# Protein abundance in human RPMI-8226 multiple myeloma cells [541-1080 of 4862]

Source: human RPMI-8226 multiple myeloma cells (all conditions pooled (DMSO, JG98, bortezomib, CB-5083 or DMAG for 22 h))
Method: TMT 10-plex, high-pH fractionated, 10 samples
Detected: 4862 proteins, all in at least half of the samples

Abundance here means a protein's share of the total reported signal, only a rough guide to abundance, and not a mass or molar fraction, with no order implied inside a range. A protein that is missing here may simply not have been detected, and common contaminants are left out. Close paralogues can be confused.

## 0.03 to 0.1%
ABCE1 ATP-binding cassette sub-family E member 1
ABCF2 ATP-binding cassette sub-family F member 2
ACTA1/ACTC1/ACTG2/… Actin, alpha skeletal muscle
ACTL6A Actin-like protein 6A
ACTR2 Actin-related protein 2
ADK Adenosine kinase
ADSL Adenylosuccinate lyase
AHSA1 Activator of 90 kDa heat shock protein ATPase homolog 1
AIMP1 Aminoacyl tRNA synthase complex-interacting multifunctional protein 1
ALDH18A1 Delta-1-pyrroline-5-carboxylate synthase
ALYREF THO complex subunit 4
ANXA1 Annexin A1
ANXA7 Annexin A7
AP2B1 AP-2 complex subunit beta
AP3B1 AP-3 complex subunit beta-1
APEH Acylamino-acid-releasing enzyme
APEX1 DNA repair nuclease/redox regulator APEX1
APRT Adenine phosphoribosyltransferase
ARF1/ARF3 ADP-ribosylation factor 1
ARHGAP4 Rho GTPase-activating protein 4
ARHGEF2 Rho guanine nucleotide exchange factor 2
ARPC1B Actin-related protein 2/3 complex subunit 1B
ATP2B4 Plasma membrane calcium-transporting ATPase 4
ATP5PB ATP synthase peripheral stalk subunit b, mitochondrial
ATP5PF ATP synthase peripheral stalk subunit F6, mitochondrial
ATP6V1A V-type proton ATPase catalytic subunit A
BANF1 Barrier-to-autointegration factor
BCLAF1 Bcl-2-associated transcription factor 1
BOP1 Ribosome biogenesis protein BOP1
BPNT1 3'(2'),5'-bisphosphate nucleotidase 1
BUB3 Mitotic checkpoint protein BUB3
CAPRIN1 Caprin-1
CAST Calpastatin
CBR1 Carbonyl reductase [NADPH] 1
CBR3 Carbonyl reductase [NADPH] 3
CBS Cystathionine beta-synthase
CBX5 Chromobox protein homolog 5
CCAR2 Cell cycle and apoptosis regulator protein 2
CCDC124 Coiled-coil domain-containing protein 124
CDC5L Cell division cycle 5-like protein
CDC73 Parafibromin
CHCHD3 MICOS complex subunit MIC19
CHORDC1 Cysteine and histidine-rich domain-containing protein 1
CLIC2 Chloride intracellular channel protein 2
CLIC4 Chloride intracellular channel protein 4
CNN2 Calponin-2
CNP 2',3'-cyclic-nucleotide 3'-phosphodiesterase
CNPY2 Protein canopy homolog 2
COA7 Cytochrome c oxidase assembly factor 7
COPB1 Coatomer subunit beta
CORO1C Coronin-1C
CORO7 Coronin-7
COX5A Cytochrome c oxidase subunit 5A, mitochondrial
CPSF6 Cleavage and polyadenylation specificity factor subunit 6
CPT1A Carnitine O-palmitoyltransferase 1, liver isoform
CSRP1 Cysteine and glycine-rich protein 1
CSTB Cystatin-B
CSTF2 Cleavage stimulation factor subunit 2
CTSB Cathepsin B
CYCS Cytochrome c
DBNL Drebrin-like protein
DCPS m7GpppX diphosphatase
DCTN1 Dynactin subunit 1
DDX10 Probable ATP-dependent RNA helicase DDX10
DDX19A ATP-dependent RNA helicase DDX19A
DDX27 Probable ATP-dependent RNA helicase DDX27
DECR1 2,4-dienoyl-CoA reductase [(3E)-enoyl-CoA-producing], mitochondrial
DEK Protein DEK
DIAPH1 Protein diaphanous homolog 1
DKC1 H/ACA ribonucleoprotein complex subunit DKC1
DNAJA1 DnaJ homolog subfamily A member 1
DNAJA2 DnaJ homolog subfamily A member 2
DNAJC2 DnaJ homolog subfamily C member 2
DNAJC8 DnaJ homolog subfamily C member 8
DNAJC9 DnaJ homolog subfamily C member 9
DPP3 Dipeptidyl peptidase 3
DRG1 Developmentally-regulated GTP-binding protein 1
DSTN Destrin
DUT Deoxyuridine 5'-triphosphate nucleotidohydrolase, mitochondrial
ECH1 Delta(3,5)-Delta(2,4)-dienoyl-CoA isomerase, mitochondrial
EDC4 Enhancer of mRNA-decapping protein 4
EDF1 Endothelial differentiation-related factor 1
EIF3E Eukaryotic translation initiation factor 3 subunit E
EIF3H Eukaryotic translation initiation factor 3 subunit H
EIF3I Eukaryotic translation initiation factor 3 subunit I
EIF3J Eukaryotic translation initiation factor 3 subunit J
EIF4A3 Eukaryotic initiation factor 4A-III
EIF4H Eukaryotic translation initiation factor 4H
EIF5 Eukaryotic translation initiation factor 5
ELAVL1 ELAV-like protein 1
ELOB Elongin-B
ERLIN2 Erlin-2
EWSR1 RNA-binding protein EWS
FABP5 Fatty acid-binding protein 5
FARSA Phenylalanine--tRNA ligase alpha subunit
FKBP2 Peptidyl-prolyl cis-trans isomerase FKBP2
FKBP3 Peptidyl-prolyl cis-trans isomerase FKBP3
FLII Protein flightless-1 homolog
FMNL1 Formin-like protein 1
FN1 Fibronectin
FTSJ3 pre-rRNA 2'-O-ribose RNA methyltransferase FTSJ3
FUBP3 Far upstream element-binding protein 3
G3BP2 Ras GTPase-activating protein-binding protein 2
GATD3 Glutamine amidotransferase-like class 1 domain-containing protein 3, mitochondrial
GFPT1 Glutamine--fructose-6-phosphate aminotransferase [isomerizing] 1
GGCT Gamma-glutamylcyclotransferase
GLO1 Lactoylglutathione lyase
GNB1 Guanine nucleotide-binding protein G(I)/G(S)/G(T) subunit beta-1
GNL3 Guanine nucleotide-binding protein-like 3
GRB2 Growth factor receptor-bound protein 2
GSTK1 Glutathione S-transferase kappa 1
GTPBP4 GTP-binding protein 4
H2BC11 Histone H2B type 1-J
HLA-B HLA class I histocompatibility antigen, B alpha chain
HMGB2 High mobility group protein B2
HMGB3 High mobility group protein B3
HMGN1 Non-histone chromosomal protein HMG-14
HMOX2 Heme oxygenase 2
HNRNPH3 Heterogeneous nuclear ribonucleoprotein H3
HPRT1 Hypoxanthine-guanine phosphoribosyltransferase
HTATSF1 17S U2 SnRNP complex component HTATSF1
ICAM1 Intercellular adhesion molecule 1
IDH3A Isocitrate dehydrogenase [NAD] subunit alpha, mitochondrial
IFIH1 Interferon-induced helicase C domain-containing protein 1
IFIT1 Antiviral innate immune response effector IFIT1
IPO5 Importin-5
IRF4 Interferon regulatory factor 4
ITGB7 Integrin beta-7
KIF5B Kinesin-1 heavy chain
LASP1 LIM and SH3 domain protein 1
LETM1 Mitochondrial proton/calcium exchanger protein
LGMN Legumain
LIG1 DNA ligase 1
LTA4H Leukotriene A-4 hydrolase
MAP2K1 Dual specificity mitogen-activated protein kinase kinase 1
MCCC2 Methylcrotonoyl-CoA carboxylase beta chain, mitochondrial
MLEC Malectin
MRE11 Double-strand break repair protein MRE11
MRTO4 mRNA turnover protein 4 homolog
MSH6 DNA mismatch repair protein Msh6
MTPN Myotrophin
MTREX Exosome RNA helicase MTR4
MYBBP1A Myb-binding protein 1A
MYDGF Myeloid-derived growth factor
MYL12A/MYL12B Myosin regulatory light chain 12A
MYO18A Unconventional myosin-XVIIIa
NAA10 N-alpha-acetyltransferase 10
NAP1L1 Nucleosome assembly protein 1-like 1
NAP1L4 Nucleosome assembly protein 1-like 4
NAPA Alpha-soluble NSF attachment protein
NAPG Gamma-soluble NSF attachment protein
NAT10 RNA cytidine acetyltransferase
NDRG1 Protein NDRG1
NDUFA10 NADH dehydrogenase [ubiquinone] 1 alpha subcomplex subunit 10, mitochondrial
NDUFS1 NADH-ubiquinone oxidoreductase 75 kDa subunit, mitochondrial
NIT2 Omega-amidase NIT2
NME1 Nucleoside diphosphate kinase A
NOP2 28S rRNA (cytosine(4447)-C(5))-methyltransferase
NSUN2 RNA cytosine C(5)-methyltransferase NSUN2
NUCB2 Nucleobindin-2
NUP214 Nuclear pore complex protein Nup214
NUP98 Nuclear pore complex protein Nup98-Nup96
PACSIN1 Protein kinase C and casein kinase substrate in neurons protein 1
PAF1 RNA polymerase II-associated factor 1 homolog
PBRM1 Protein polybromo-1
PCBP2 Poly(rC)-binding protein 2
PCNP PEST proteolytic signal-containing nuclear protein
PDAP1 28 kDa heat- and acid-stable phosphoprotein
PDCD4 Programmed cell death protein 4
PDHA1 Pyruvate dehydrogenase E1 component subunit alpha, somatic form, mitochondrial
PDIA2 Protein disulfide-isomerase A2
PDIA5 Protein disulfide-isomerase A5
PDS5A Sister chromatid cohesion protein PDS5 homolog A
PES1 Pescadillo homolog
PFAS Phosphoribosylformylglycinamidine synthase
PFDN2 Prefoldin subunit 2
PFDN5 Prefoldin subunit 5
PFKM ATP-dependent 6-phosphofructokinase, muscle type
PITPNB Phosphatidylinositol transfer protein beta isoform
PITRM1 Presequence protease, mitochondrial
PLOD3 Multifunctional procollagen lysine hydroxylase and glycosyltransferase LH3
PNN Pinin
PNPT1 Polyribonucleotide nucleotidyltransferase 1, mitochondrial
POLD1 DNA polymerase delta catalytic subunit
POLR2B DNA-directed RNA polymerase II subunit RPB2
PPID Peptidyl-prolyl cis-trans isomerase D
PPIF Peptidyl-prolyl cis-trans isomerase F, mitochondrial
PPP1CA Serine/threonine-protein phosphatase PP1-alpha catalytic subunit
PRDX2 Peroxiredoxin-2
PRPF3 U4/U6 small nuclear ribonucleoprotein Prp3
PRRC2C Protein PRRC2C
PSMA3 Proteasome subunit alpha type-3
PSMA4 Proteasome subunit alpha type-4
PSMA5 Proteasome subunit alpha type-5
PSMC4 26S proteasome regulatory subunit 6B
PSMC5 26S proteasome regulatory subunit 8
PSMD1 26S proteasome non-ATPase regulatory subunit 1
PSMD12 26S proteasome non-ATPase regulatory subunit 12
PSMD13 26S proteasome non-ATPase regulatory subunit 13
PSME1 Proteasome activator complex subunit 1
PSME3 Proteasome activator complex subunit 3
PUS7 Pseudouridylate synthase 7 homolog
RAB11B/RAB11A Ras-related protein Rab-11B
RAB14 Ras-related protein Rab-14
RAB7A Ras-related protein Rab-7a
RACK1 Small ribosomal subunit protein RACK1
RAE1 mRNA export factor RAE1
RANBP1 Ran-specific GTPase-activating protein
RBM25 RNA-binding protein 25
RBM34 RNA-binding protein 34
RBM39 RNA-binding protein 39
RCC1 Regulator of chromosome condensation
RECQL ATP-dependent DNA helicase Q1
RFC4 Replication factor C subunit 4
RHOA Transforming protein RhoA
RNPEP Aminopeptidase B
RO60 RNA-binding protein RO60
RPL14 Large ribosomal subunit protein eL14
RPL15 Large ribosomal subunit protein eL15
RPL18 Large ribosomal subunit protein eL18
RPL18A Large ribosomal subunit protein eL20
RPL22 Large ribosomal subunit protein eL22
RPL23 Large ribosomal subunit protein uL14
RPL26L1 Ribosomal protein uL24-like
RPL27 Large ribosomal subunit protein eL27
RPL31 Large ribosomal subunit protein eL31
RPL32 Large ribosomal subunit protein eL32
RPL34 Large ribosomal subunit protein eL34
RPL36 Large ribosomal subunit protein eL36
RPL36A Large ribosomal subunit protein eL42
RPL37A Large ribosomal subunit protein eL43
RPN2 Dolichyl-diphosphooligosaccharide--protein glycosyltransferase subunit 2
RPS13 Small ribosomal subunit protein uS15
RPS15 Small ribosomal subunit protein uS19
RPS15A Small ribosomal subunit protein uS8
RPS16 Small ribosomal subunit protein uS9
RPS17 Small ribosomal subunit protein eS17
RPS20 Small ribosomal subunit protein uS10
RPS21 Small ribosomal subunit protein eS21
RPS24 Small ribosomal subunit protein eS24
RPS28 Small ribosomal subunit protein eS28
RTRAF RNA transcription, translation and transport factor protein
SAMD9 Sterile alpha motif domain-containing protein 9
SARNP SAP domain-containing ribonucleoprotein
SARS1 Serine--tRNA ligase, cytoplasmic
SCAMP3 Secretory carrier-associated membrane protein 3
SEC22B Vesicle-trafficking protein SEC22b
SEC31A Protein transport protein Sec31A
SEPTIN7 Septin-7
SEPTIN9 Septin-9
SF1 Splicing factor 1
SF3A3 Splicing factor 3A subunit 3
SH3GLB2 Endophilin-B2
SKP1 S-phase kinase-associated protein 1
SLC25A3 Solute carrier family 25 member 3
SLFN5 Schlafen family member 5
SLTM SAFB-like transcription modulator
SNRNP70 U1 small nuclear ribonucleoprotein 70 kDa
SNRPN/SNRPB Small nuclear ribonucleoprotein-associated protein N
SNU13 NHP2-like protein 1
SNW1 SNW domain-containing protein 1
SNX2 Sorting nexin-2
SON Protein SON
SQOR Sulfide:quinone oxidoreductase, mitochondrial
SQSTM1 Sequestosome-1
SRP14 Signal recognition particle 14 kDa protein
SRP9 Signal recognition particle 9 kDa protein
SRPRA Signal recognition particle receptor subunit alpha
SRSF7 Serine/arginine-rich splicing factor 7
SRSF9 Serine/arginine-rich splicing factor 9
STK26 Serine/threonine-protein kinase 26
STOM Stomatin
STOML2 Stomatin-like protein 2, mitochondrial
STRAP Serine-threonine kinase receptor-associated protein
STT3A Dolichyl-diphosphooligosaccharide--protein glycosyltransferase subunit STT3A
STXBP2 Syntaxin-binding protein 2
SUCLG2 Succinate--CoA ligase [GDP-forming] subunit beta, mitochondrial
SUGT1 Protein SGT1 homolog
SUPT5H Transcription elongation factor SPT5
SUPT6H Transcription elongation factor SPT6
TARDBP TAR DNA-binding protein 43
TBL1XR1 F-box-like/WD repeat-containing protein TBL1XR1
TBL2 Transducin beta-like protein 2
TCEA1 Transcription elongation factor A protein 1
TECR Very-long-chain enoyl-CoA reductase
TFRC Transferrin receptor protein 1
THOP1 Thimet oligopeptidase
TIMM44 Mitochondrial import inner membrane translocase subunit TIM44
TIMM9 Mitochondrial import inner membrane translocase subunit Tim9
TMED10 Transmembrane emp24 domain-containing protein 10
TMED9 Transmembrane emp24 domain-containing protein 9
TOMM34 Mitochondrial import receptor subunit TOM34
TOP2B DNA topoisomerase 2-beta
TOR1AIP1 Torsin-1A-interacting protein 1
TPD52 Tumor protein D52
TPD52L2 Tumor protein D54
TPP2 Tripeptidyl-peptidase 2
TPX2 Targeting protein for Xklp2
TRA2B Transformer-2 protein homolog beta
TRMT10C tRNA methyltransferase 10 homolog C
TSFM Elongation factor Ts, mitochondrial
TUBB2B Tubulin beta-2B chain
TYMP Thymidine phosphorylase
U2AF2 Splicing factor U2AF 65 kDa subunit
U2SURP U2 snRNP-associated SURP motif-containing protein
UBA2 SUMO-activating enzyme subunit 2
UBA5 Ubiquitin-like modifier-activating enzyme 5
UBE2N/UBE2NL Ubiquitin-conjugating enzyme E2 N
UBR4 E3 ubiquitin-protein ligase UBR4
UPF1 Regulator of nonsense transcripts 1
UQCRB Cytochrome b-c1 complex subunit 7
UQCRC2 Cytochrome b-c1 complex subunit 2, mitochondrial
UTP14A U3 small nucleolar RNA-associated protein 14 homolog A
VAPA Vesicle-associated membrane protein-associated protein A
VBP1 Prefoldin subunit 3
VDAC3 Non-selective voltage-gated ion channel VDAC3
VPS4A Vacuolar protein sorting-associated protein 4A
WDR1 WD repeat-containing protein 1
WDR12 Ribosome biogenesis protein WDR12
XPO5 Exportin-5
ZC3H15 Zinc finger CCCH domain-containing protein 15
ZC3HAV1 Zinc finger CCCH-type antiviral protein 1
ZRANB2 Zinc finger Ran-binding domain-containing protein 2

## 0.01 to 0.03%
ACACA Acetyl-CoA carboxylase 1
ACBD3 Golgi resident protein GCP60
ACP1 Low molecular weight phosphotyrosine protein phosphatase
ACSL3 Fatty acid CoA ligase Acsl3
AIMP2 Aminoacyl tRNA synthase complex-interacting multifunctional protein 2
AKAP8 A-kinase anchor protein 8
ANP32E Acidic leucine-rich nuclear phosphoprotein 32 family member E
API5 Apoptosis inhibitor 5
ARFGAP2 ADP-ribosylation factor GTPase-activating protein 2
ARID1A AT-rich interactive domain-containing protein 1A
ARIH1 E3 ubiquitin-protein ligase ARIH1
ATL3 Atlastin-3
ATP5F1C ATP synthase F(1) complex subunit gamma, mitochondrial
ATP5F1E/ATP5F1EP2 ATP synthase F(1) complex subunit epsilon, mitochondrial
ATP5ME ATP synthase F(0) complex subunit e, mitochondrial
ATXN10 Ataxin-10
BAG2 BAG family molecular chaperone regulator 2
BAG6 Large proline-rich protein BAG6
BCAS2 Pre-mRNA-splicing factor SPF27
BLVRA Biliverdin reductase A
BLVRB Flavin reductase (NADPH)
BZW1 eIF5-mimic protein 2
BZW2 eIF5-mimic protein 1
C1QBP Complement component 1 Q subcomponent-binding protein, mitochondrial
CARMIL1 F-actin-uncapping protein LRRC16A
CCAR1 Cell division cycle and apoptosis regulator protein 1
CDC42 Cell division control protein 42 homolog
CDK1 Cyclin-dependent kinase 1
CDK11B/CDK11A Cyclin-dependent kinase 11B
CDK5RAP3 CDK5 regulatory subunit-associated protein 3
CEBPZ CCAAT/enhancer-binding protein zeta
CHERP Calcium homeostasis endoplasmic reticulum protein
CIRBP Cold-inducible RNA-binding protein
CLINT1 Clathrin interactor 1
CLPP ATP-dependent Clp protease proteolytic subunit, mitochondrial
CLPX ATP-dependent clpX-like chaperone, mitochondrial
CLTB Clathrin light chain B
CNPY3 Protein canopy homolog 3
COPE Coatomer subunit epsilon
COPZ1 Coatomer subunit zeta-1
COX5B Cytochrome c oxidase subunit 5B, mitochondrial
COX6B1 Cytochrome c oxidase subunit 6B1
COX6C Cytochrome c oxidase subunit 6C
CS Citrate synthase, mitochondrial
DAZAP1 DAZ-associated protein 1
DBN1 Drebrin
DCTN2 Dynactin subunit 2
DDOST Dolichyl-diphosphooligosaccharide--protein glycosyltransferase 48 kDa subunit
DDX39B Spliceosome RNA helicase DDX39B
DDX6 Probable ATP-dependent RNA helicase DDX6
DHFR Dihydrofolate reductase
DHX30 ATP-dependent RNA helicase DHX30
DIMT1 Dimethyladenosine transferase
DLAT Dihydrolipoyllysine-residue acetyltransferase component of pyruvate dehydrogenase complex, mitochondrial
DNAJA3 DnaJ homolog subfamily A member 3, mitochondrial
DNM2 Dynamin-2
DTX3L E3 ubiquitin-protein ligase DTX3L
DYNC1I2 Cytoplasmic dynein 1 intermediate chain 2
DYNLL1 Dynein light chain 1, cytoplasmic
ECHS1 Enoyl-CoA hydratase, mitochondrial
EEA1 Early endosome antigen 1
EIF3G Eukaryotic translation initiation factor 3 subunit G
EIF3L Eukaryotic translation initiation factor 3 subunit L
EIF4G2 Eukaryotic translation initiation factor 4 gamma 2
EMD Emerin
ENSA Alpha-endosulfine
ERAP1 Endoplasmic reticulum aminopeptidase 1
ERP44 Endoplasmic reticulum resident protein 44
ETF1 Eukaryotic peptide chain release factor subunit 1
FAM120A Constitutive coactivator of PPAR-gamma-like protein 1
FAM3C Protein FAM3C
FERMT3 Fermitin family homolog 3
GALNT2 Polypeptide N-acetylgalactosaminyltransferase 2
GATAD2B Transcriptional repressor p66-beta
GATM Glycine amidinotransferase, mitochondrial
GBE1 1,4-alpha-glucan-branching enzyme
GEMIN5 Gem-associated protein 5
GLOD4 Glyoxalase domain-containing protein 4
GLS Glutaminase kidney isoform, mitochondrial
GMDS GDP-mannose 4,6 dehydratase
GMFG Glia maturation factor gamma
GNL2 Nucleolar GTP-binding protein 2
GOLGA2 Golgin subfamily A member 2
GPATCH4 G patch domain-containing protein 4
GRWD1 Glutamate-rich WD repeat-containing protein 1
GTF2F1 General transcription factor IIF subunit 1
H1-10 Histone H1.10
H1-4 Histone H1.4
H1-5 Histone H1.5
H2AZ2/H2AZ1 Histone H2A.V
H3C15 Histone H3.2
HDAC2 Histone deacetylase 2
HEATR1 HEAT repeat-containing protein 1
HEXB Beta-hexosaminidase subunit beta
HINT1 Adenosine 5'-monophosphoramidase HINT1
HK2 Hexokinase-2
HMGN2 Non-histone chromosomal protein HMG-17
HSDL2 Hydroxysteroid dehydrogenase-like protein 2
HSP90AB2P Putative heat shock protein HSP 90-beta 2
IGF2BP2 Insulin-like growth factor 2 mRNA-binding protein 2
IGF2R Cation-independent mannose-6-phosphate receptor
IK Protein Red
IKZF3 Zinc finger protein Aiolos
KDM1A Lysine-specific histone demethylase 1A
KPNA2 Importin subunit alpha-1
KTN1 Kinectin
LARP1 La-related protein 1
LIG3 DNA ligase 3
LMAN2 Vesicular integral-membrane protein VIP36
LRRC47 Leucine-rich repeat-containing protein 47
LUC7L3 Luc7-like protein 3
MCCC1 Methylcrotonoyl-CoA carboxylase subunit alpha, mitochondrial
MDC1 Mediator of DNA damage checkpoint protein 1
ME2 NAD-dependent malic enzyme, mitochondrial
METAP2 Methionine aminopeptidase 2
MPHOSPH10 U3 small nucleolar ribonucleoprotein protein MPP10
MRPL11 Large ribosomal subunit protein uL11m
NAPRT Nicotinate phosphoribosyltransferase
NCAPD2 Condensin complex subunit 1
NCAPH Condensin complex subunit 2
NDUFA5 NADH dehydrogenase [ubiquinone] 1 alpha subcomplex subunit 5
NDUFA8 NADH dehydrogenase [ubiquinone] 1 alpha subcomplex subunit 8
NDUFB10 NADH dehydrogenase [ubiquinone] 1 beta subcomplex subunit 10
NDUFV1 NADH dehydrogenase [ubiquinone] flavoprotein 1, mitochondrial
NFKB2 Nuclear factor NF-kappa-B p100 subunit
NIBAN1 Protein Niban 1
NLN Neurolysin, mitochondrial
NOP14 Nucleolar protein 14
NPLOC4 Nuclear protein localization protein 4 homolog
NT5C3A Cytosolic 5'-nucleotidase 3A
NUDT5 ADP-sugar pyrophosphatase
OAS2 2'-5'-oligoadenylate synthase 2
OGDH 2-oxoglutarate dehydrogenase complex component E1
OXCT1 Succinyl-CoA:3-ketoacid coenzyme A transferase 1, mitochondrial
P4HA1 Prolyl 4-hydroxylase subunit alpha-1
PABPN1 Polyadenylate-binding protein 2
PCMT1 Protein-L-isoaspartate(D-aspartate) O-methyltransferase
PCYT1A Choline-phosphate cytidylyltransferase A
PDLIM1 PDZ and LIM domain protein 1
PFKL ATP-dependent 6-phosphofructokinase, liver type
PLIN3 Perilipin-3
PMPCA Mitochondrial-processing peptidase subunit alpha
PMPCB Mitochondrial-processing peptidase subunit beta
PMVK Phosphomevalonate kinase
PPIG Peptidyl-prolyl cis-trans isomerase G
PPIH Peptidyl-prolyl cis-trans isomerase H
PPP2CA Serine/threonine-protein phosphatase 2A catalytic subunit alpha isoform
PRPF19 Pre-mRNA-processing factor 19
PRPF4 U4/U6 small nuclear ribonucleoprotein Prp4
PRRC2A Protein PRRC2A
PSMA2 Proteasome subunit alpha type-2
PSMB1 Proteasome subunit beta type-1
PSMB4 Proteasome subunit beta type-4
PSMB7 Proteasome subunit beta type-7
PSMD14 26S proteasome non-ATPase regulatory subunit 14
PSMD4 26S proteasome non-ATPase regulatory subunit 4
PSME3IP1 PSME3-interacting protein
PTGES2 Prostaglandin E synthase 2
RAB10 Ras-related protein Rab-10
RAB6A Ras-related protein Rab-6A
RAB8A Ras-related protein Rab-8A
RAC2 Ras-related C3 botulinum toxin substrate 2
RBM10 RNA-binding protein 10
RBM12 RNA-binding protein 12
RBM22 Pre-mRNA-splicing factor RBM22
RBM8A RNA-binding protein 8A
REXO2 Oligoribonuclease, mitochondrial
RFC2 Replication factor C subunit 2
RNMT mRNA cap guanine-N(7) methyltransferase
RPA2 Replication protein A 32 kDa subunit
RPL19 Large ribosomal subunit protein eL19
RPL27A Large ribosomal subunit protein uL15
RPL35A Large ribosomal subunit protein eL33
RPS14 Small ribosomal subunit protein uS11
RPS23 Small ribosomal subunit protein uS12
RPS25 Small ribosomal subunit protein eS25
RPS6KA1 Ribosomal protein S6 kinase alpha-1
RRS1 Ribosome biogenesis regulatory protein homolog
SAP18 Histone deacetylase complex subunit SAP18
SDHB Succinate dehydrogenase [ubiquinone] iron-sulfur subunit, mitochondrial
SEC23B Protein transport protein Sec23B
SEC63 Translocation protein SEC63 homolog
SF3A2 Splicing factor 3A subunit 2
SFXN1 Sideroflexin-1
SGTA Small glutamine-rich tetratricopeptide repeat-containing protein alpha
SLIRP SRA stem-loop-interacting RNA-binding protein, mitochondrial
SMARCA4 SWI/SNF-related matrix-associated actin-dependent regulator of chromatin subfamily A member 4
SMARCC1 SWI/SNF complex subunit SMARCC1
SNRPA1 U2 small nuclear ribonucleoprotein A'
SNRPC U1 small nuclear ribonucleoprotein C
SNX1 Sorting nexin-1
SNX5 Sorting nexin-5
SNX6 Sorting nexin-6
SRSF11 Serine/arginine-rich splicing factor 11
SSR4 Translocon-associated protein subunit delta
SUCLA2 Succinate--CoA ligase [ADP-forming] subunit beta, mitochondrial
SYNM Synemin
TAF15 TATA-binding protein-associated factor 2N
TBCE Tubulin-specific chaperone E
TERF2IP Telomeric repeat-binding factor 2-interacting protein 1
TIMM13 Mitochondrial import inner membrane translocase subunit Tim13
TMEM214 Transmembrane protein 214
TMSB10 Thymosin beta-10
TSR1 Pre-rRNA-processing protein TSR1 homolog
TTLL12 Tubulin--tyrosine ligase-like protein 12
TXNRD1 Thioredoxin reductase 1, cytoplasmic
UBA6 Ubiquitin-like modifier-activating enzyme 6
UBE2O (E3-independent) E2 ubiquitin-conjugating enzyme
UBR5 E3 ubiquitin-protein ligase UBR5
UNC45A Protein unc-45 homolog A
VCL Vinculin
VRK1 Serine/threonine-protein kinase VRK1
WBP11 WW domain-binding protein 11
WDR3 WD repeat-containing protein 3
XRN2 5'-3' exoribonuclease 2
YWHAB 14-3-3 protein beta/alpha
YWHAH 14-3-3 protein eta